== IDI1 (Isopentenyl-diphosphate delta-isomerase) in Saccharomyces cerevisiae [P15496] ==

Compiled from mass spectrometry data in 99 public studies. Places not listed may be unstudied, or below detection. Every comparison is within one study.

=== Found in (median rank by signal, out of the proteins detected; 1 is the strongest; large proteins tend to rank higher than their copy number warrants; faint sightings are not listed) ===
* colonies	no. 480 of 2500 (1 study)
* cultured cells	no. 550 of 2800 (91 studies, middle half 430 to 680)
* meiotic cells	no. 730 of 2600 (1 study)

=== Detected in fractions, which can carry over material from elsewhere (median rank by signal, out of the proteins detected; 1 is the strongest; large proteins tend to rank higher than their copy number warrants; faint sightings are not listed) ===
* cultured cells, nucleus	no. 380 of 3300 (1 study)
* cultured cells, soluble fraction	no. 380 of 2700 (3 studies, 260 to 490)
* cultured cells, polysome fraction F4	no. 210 of 810 (1 study)
* cultured cells, cytosol	no. 380 of 2600 (1 study)
* cultured cells, monosome fraction F1	no. 240 of 1000 (1 study)
* cultured cells, polysome fraction F2 (disomes)	no. 250 of 920 (1 study)
* cultured cells, insoluble fraction	no. 810 of 2800 (1 study)

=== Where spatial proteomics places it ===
* cytosol	yeast cells

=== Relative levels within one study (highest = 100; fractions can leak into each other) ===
* fractions of cultured cells: 50 kDa filter retentate 100, 30 kDa filter retentate 93, 100 kDa filter retentate 25
* fractions of cultured cells: cytosol 100, 3,000 g pellet 23, 1,000 g pellet 19, 12,000 g pellet 18, down to 78,000 g pellet 3

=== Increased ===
* Saccharomyces cerevisiae P1 strain colonies grown 4 days on GMA medium; whi2 deletion vs wild type: 1.9-fold (n=3)
* Saccharomyces cerevisiae P1 strain colonies grown 4 days on GMA medium; psr1 psr2 double deletion vs wild type: 2-fold (n=3)
* Saccharomyces cerevisiae chemostat cultures at dilution rate 0.2 per hour; nitrogen limitation (C/N 30) vs carbon limitation: 1.4-fold (n=2)
* Saccharomyces cerevisiae chemostat cultures at dilution rate 0.2 per hour; nitrogen limitation (C/N 50) vs carbon limitation: 1.6-fold (n=2)
* Saccharomyces cerevisiae cells; 42 °C for 60 min vs 25 °C, Hsf1-depleted Msn2/4-deleted cells: 2.4-fold (n=3)
* Saccharomyces cerevisiae cells; Hsf1 depletion with Msn2/Msn4 deletion vs wild type, at 37 °C for 60 min: 1.7-fold (n=3)
* Saccharomyces cerevisiae anchor-away strain cells; 42 °C for 30 min vs 25 °C, control strain: 2.3-fold (n=3)
* Saccharomyces cerevisiae anchor-away strain cells; 42 °C for 30 min vs 25 °C, Hsf1-depleted Msn2/4-deleted cells: 2.3-fold (n=3)
* clarified lysate of Saccharomyces cerevisiae BY4742 cells from log-phase culture; desiccated and rehydrated soluble fraction vs total lysate: 2-fold (n=3)

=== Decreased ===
* sucrose gradient fractions of formaldehyde-crosslinked cytoplasmic extracts from Saccharomyces cerevisiae BY4741 cells; 0.45 mM H2O2 (15 min) vs untreated, monosome fraction: 2.9-fold (n=4)
* sucrose gradient fractions of formaldehyde-crosslinked cytoplasmic extracts from Saccharomyces cerevisiae BY4741 cells; 10 mM 3-AT (15 min) vs untreated, monosome fraction: 3.8-fold (n=4)
* Saccharomyces cerevisiae cells; ethanol vs glucose as carbon source, wild type: 1.9-fold (n=4)

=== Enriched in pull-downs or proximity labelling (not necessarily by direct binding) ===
* anti-HA pull-downs from Saccharomyces cerevisiae cell lysates; HA-PUB1 WT pull-down vs background control pull-down: 3.9-fold (n=5)
* anti-HA pull-downs from Saccharomyces cerevisiae cell lysates; HA-PUB1 mutant N pull-down vs background control pull-down: 7.3-fold (n=5)
* TAP-tag purifications from Saccharomyces cerevisiae cells vs total protein extract of Saccharomyces cerevisiae cells; Pab1-TAP pull-down vs total extract: 37-fold (n=3)

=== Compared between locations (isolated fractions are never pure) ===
* Saccharomyces cerevisiae cells expressing Elo3 bait grown in SCD complete medium; Elo3-isolated ER membranes vs whole cell lysate: 6.3-fold lower (n=3)
* Saccharomyces cerevisiae cells expressing Rtn1 bait grown in SCD complete medium; Rtn1-isolated ER membranes vs whole cell lysate: 4.2-fold lower (n=3)

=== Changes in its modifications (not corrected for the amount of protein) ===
* S50 phosphorylation (P15496): Saccharomyces cerevisiae wild-type cells grown in synthetic dextrose complete medium; nitrogen starvation vs exponential growth, wild type: 4.7-fold higher (n=6)